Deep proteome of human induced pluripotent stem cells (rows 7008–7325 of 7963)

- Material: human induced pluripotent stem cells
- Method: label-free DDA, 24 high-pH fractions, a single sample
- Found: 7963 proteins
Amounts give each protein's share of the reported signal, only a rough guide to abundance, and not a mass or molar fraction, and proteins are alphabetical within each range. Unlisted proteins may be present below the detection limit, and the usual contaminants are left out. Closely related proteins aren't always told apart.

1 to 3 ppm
- ABHD6 [Q9BV23]
- ABR [Q12979]
- ACVR2A [P27037]
- ADAM22 [Q9P0K1]
- ADAMTS1 [Q9UHI8]
- ADAMTS12 [P58397]
- ADAT3 [Q96EY9]
- ADCK5 [Q3MIX3]
- ADGRL1 [O94910]
- AFAP1L2 [Q8N4X5]
- AGAP3 [Q96P47]
- AJUBA [Q96IF1]
- AKNA [Q7Z591]
- AMD1 [P17707]
- AMER1 [Q5JTC6]
- ANKRD13B [Q86YJ7]
- ANKRD46 [Q86W74]
- AP4M1 [O00189]
- AP5M1 [Q9H0R1]
- APLF [Q8IW19]
- APOBEC3F/APOBEC3D [Q8IUX4]
- APOO [Q9BUR5]
- ARHGAP29 [Q52LW3]
- ARHGEF17 [Q96PE2]
- ARL6 [Q9H0F7]
- ARL8B [Q9NVJ2]
- ASAP2 [O43150]
- B3GALT5 [Q9Y2C3]
- B4GALT1 [P15291]
- BBC3 [Q9BXH1]
- BBX [Q8WY36]
- BCAR3 [O75815]
- BCL7B [Q9BQE9]
- BICDL2 [A1A5D9]
- BLOC1S1 [P78537]
- BMP7/BMP5 [P18075]
- BORCS5 [Q969J3]
- C17orf75 [Q9HAS0]
- C2CD3 [Q4AC94]
- C2orf76 [Q3KRA6]
- C5orf34 [Q96MH7]
- C8orf76/ZHX1-C8orf76 [Q96K31]
- CAAP1 [Q9H8G2]
- CAB39L [Q9H9S4]
- CADPS [Q9ULU8]
- CALCOCO1 [Q9P1Z2]
- CAMK1 [Q14012]
- CCDC149 [Q6ZUS6]
- CCDC174 [Q6PII3]
- CCDC71L [Q8N9Z2]
- CCNE1 [P24864]
- CCT6B [Q92526]
- CDC14C/CDC14B [A4D256]
- CDIN1 [Q9Y2V0]
- CDKL5 [O76039]
- CEP162 [Q5TB80]
- CLU [P10909]
- CMYA5 [Q8N3K9]
- CNMD [O75829]
- CNOT8 [Q9UFF9]
- CNTLN [Q9NXG0]
- CNTN1 [Q12860]
- CNTNAP1 [P78357]
- CNTROB [Q8N137]
- COMMD3 [Q9UBI1]
- CPEB4 [Q17RY0]
- CPXM1 [Q96SM3]
- CRB2 [Q5IJ48]
- CREB3L2 [Q70SY1]
- CST3 [P01034]
- CTNNBIP1 [Q9NSA3]
- CTSH [P09668]
- CYB5D2 [Q8WUJ1]
- CYLD [Q9NQC7]
- DCBLD2 [Q96PD2]
- DDX60 [Q8IY21]
- DEPTOR [Q8TB45]
- DGKK [Q5KSL6]
- DNAJB4 [Q9UDY4]
- DNAJB9 [Q9UBS3]
- DTNA [Q9Y4J8]
- DTWD1 [Q8N5C7]
- DTX3 [Q8N9I9]
- DUSP14 [O95147]
- E2F6 [O75461]
- EMC9 [Q9Y3B6]
- ENGASE [Q8NFI3]
- ENOX2 [Q16206]
- ENPP5 [Q9UJA9]
- ENTPD4 [Q9Y227]
- ENTREP1 [Q15884]
- ERRFI1 [Q9UJM3]
- ETV3 [P41162]
- EZH1 [Q92800]
- FABP7 [O15540]
- FAM120C [Q9NX05]
- FAM161A [Q3B820]
- FAM171A1 [Q5VUB5]
- FAM210A [Q96ND0]
- FAR2 [Q96K12]
- FBXO17 [Q96EF6]
- FEM1C [Q96JP0]
- FKBPL [Q9UIM3]
- FLT1 [P17948]
- FLYWCH2 [Q96CP2]
- FN1 [P02751]
- FOXB1/FOXB2 [Q99853]
- FOXH1 [O75593]
- FOXJ3 [Q9UPW0]
- FRMD4A [Q9P2Q2]
- FUNDC2 [Q9BWH2]
- FUZ [Q9BT04]
- FXYD6 [Q9H0Q3]
- GASK1A [Q9UFP1]
- GDPD1 [Q8N9F7]
- GGCX [P38435]
- GGNBP2 [Q9H3C7]
- GLI3 [P10071]
- GLT8D1 [Q68CQ7]
- GNPDA2 [Q8TDQ7]
- GPANK1 [O95872]
- GPR108 [Q9NPR9]
- GPR143 [P51810]
- GSTT2B/GSTT2 [P0CG30]
- HAUS7 [Q99871]
- HDAC10 [Q969S8]
- HECA [Q9UBI9]
- HELQ [Q8TDG4]
- HERPUD1 [Q15011]
- HEXD [Q8WVB3]
- HIGD2A [Q9BW72]
- HJURP [Q8NCD3]
- HSD17B8 [Q92506]
- HSPA12A [O43301]
- IFRD1 [O00458]
- IKBKE [Q14164]
- ING4 [Q9UNL4]
- INPP5D [Q92835]
- INTU [Q9ULD6]
- ITPR1 [Q14643]
- KAT14 [A0A075B6H4]
- KCNK5 [O95279]
- KICS2 [Q96MD2]
- KIFAP3 [Q92845]
- KLHL22 [Q53GT1]
- L3HYPDH [Q96EM0]
- LARP6 [Q9BRS8]
- LHFPL2 [Q6ZUX7]
- LPIN1 [Q14693]
- LRCH1 [Q9Y2L9]
- LRP4 [O75096]
- LRRC4B [Q9NT99]
- LYRM4 [Q9HD34]
- LZTS1 [Q9Y250]
- MAP3K5/MAP3K15 [Q99683]
- MAPK12 [P53778]
- MAPK6 [Q16659]
- MARF1 [Q9Y4F3]
- MARVELD2 [Q8N4S9]
- MCUR1 [Q96AQ8]
- MED12L [Q86YW9]
- MEF2D [Q14814]
- MEIOC [A2RUB1]
- MIER3 [Q7Z3K6]
- MIF4GD [A9UHW6]
- MKS1 [Q9NXB0]
- MLLT10 [P55197]
- MMACHC [Q9Y4U1]
- MOSPD3 [O75425]
- MSL3B [P0C860]
- MSTO1 [Q9BUK6]
- NAP1L2 [Q9ULW6]
- NDFIP1 [Q9BT67]
- NEK2 [P51955]
- NFE2L1 [Q14494]
- NFYA [P23511]
- NKAP [Q8N5F7]
- NOTCH2 [Q04721]
- NOVA1 [P51513]
- NPR1 [P16066]
- NPTX1 [Q15818]
- NPY1R [P25929]
- NUBPL [Q8TB37]
- NXT2 [Q9NPJ8]
- OSBPL5 [Q9H0X9]
- PABIR2 [Q7Z309]
- PARP16 [Q8N5Y8]
- PBX2 [P40425]
- PCDHGA2 [Q9Y5H1]
- PCED1B [Q96HM7]
- PCGF2 [P35227]
- PCNX3 [Q9H6A9]
- PEX26 [Q7Z412]
- PFKFB3 [Q16875]
- PGAP6 [Q9HCN3]
- PIM2 [Q9P1W9]
- PLA2G15 [Q8NCC3]
- PLEKHD1 [A6NEE1]
- PLEKHG6 [Q3KR16]
- PLGRKT [Q9HBL7]
- PNMA8A [Q86V59]
- PNPLA8 [Q9NP80]
- POMGNT2 [Q8NAT1]
- POMT1 [Q9Y6A1]
- PPCDC [Q96CD2]
- PPIP5K1 [Q6PFW1]
- PPM1E [Q8WY54]
- PRKCH [P24723]
- PTDSS2 [Q9BVG9]
- PTEN [P60484]
- PTPN21 [Q16825]
- PTPRJ [Q12913]
- PUS10 [Q3MIT2]
- RAD51C [O43502]
- RASSF4 [Q9H2L5]
- RBMX2 [Q9Y388]
- RDH12 [Q96NR8]
- RHBDF1 [Q96CC6]
- RNF115 [Q9Y4L5]
- RNF34 [Q969K3]
- RTN4RL2 [Q86UN3]
- RWDD3 [Q9Y3V2]
- S100A10 [P60903]
- S100A6 [P06703]
- S100PBP [Q96BU1]
- SCCPDH [Q8NBX0]
- SCLT1 [Q96NL6]
- SDC4 [P31431]
- SEPTIN5 [Q99719]
- SETD4 [Q9NVD3]
- SFI1 [A8K8P3]
- SHROOM4 [Q9ULL8]
- SIPA1L2 [Q9P2F8]
- SLC12A9 [Q9BXP2]
- SLC29A3 [Q9BZD2]
- SLC2A6 [Q9UGQ3]
- SLF1 [Q9BQI6]
- SLFN12 [Q8IYM2]
- SLITRK5/SLITRK6 [O94991]
- SMIM8 [Q96KF7]
- SMURF2 [Q9HAU4]
- SNCG [O76070]
- SNX14 [Q9Y5W7]
- SP3 [Q02447]
- SP4 [Q02446]
- SPICE1 [Q8N0Z3]
- SPPL2B [Q8TCT7]
- SRCIN1 [Q9C0H9]
- SS18L2 [Q9UHA2]
- SSH1 [Q8WYL5]
- STAM2 [O75886]
- STK11 [Q15831]
- STK25 [O00506]
- STOM [P27105]
- STXBP5L [Q9Y2K9]
- SYDE1 [Q6ZW31]
- SYK [P43405]
- SYN2 [Q92777]
- TAB3 [Q8N5C8]
- TANC2 [Q9HCD6]
- TAP1 [Q03518]
- TBC1D10A [Q9BXI6]
- TENM2 [Q9NT68]
- TGIF1 [Q15583]
- THG1L [Q9NWX6]
- TIMM10B [Q9Y5J6]
- TMEM115 [Q12893]
- TMEM65 [Q6PI78]
- TNIP2 [Q8NFZ5]
- TNK2 [Q07912]
- TRAK1 [Q9UPV9]
- TRIM13 [O60858]
- TRIM54 [Q9BYV2]
- TRMT12 [Q53H54]
- TRPC4 [Q9UBN4]
- TSPAN6 [O43657]
- TTC39B [Q5VTQ0]
- TTC7A [Q9ULT0]
- TTC8 [Q8TAM2]
- TUB [P50607]
- TXNDC11 [Q6PKC3]
- TYSND1 [Q2T9J0]
- UBXN2A [P68543]
- USP43 [Q70EL4]
- USP46/USP12 [P62068]
- VPS26C [O14972]
- WBP4 [O75554]
- WDR90 [Q96KV7]
- WDTC1 [Q8N5D0]
- WIPI2 [Q9Y4P8]
- WRAP73 [Q9P2S5]
- YIPF3 [Q9GZM5]
- YJU2B [P13994]
- YY2 [O15391]
- ZCCHC14 [Q8WYQ9]
- ZMYM6 [O95789]
- ZNF107 [Q9UII5]
- ZNF112 [Q9UJU3]
- ZNF202 [O95125]
- ZNF224/ZNF221/ZNF225 [Q9NZL3]
- ZNF263 [O14978]
- ZNF296 [Q8WUU4]
- ZNF317 [Q96PQ6]
- ZNF329 [Q86UD4]
- ZNF330 [Q9Y3S2]
- ZNF407 [Q9C0G0]
- ZNF486 [Q96H40]
- ZNF501 [Q96CX3]
- ZNF521 [Q96K83]
- ZNF562 [Q6V9R5]
- ZNF707 [Q96C28]
- ZNF732 [B4DXR9]
- ZNF747 [Q9BV97]
- ZNF771 [Q7L3S4]
- ZNF852 [Q6ZMS4]
- ZSCAN29 [Q8IWY8]
- ZSWIM3 [Q96MP5]
- ZXDC [Q2QGD7]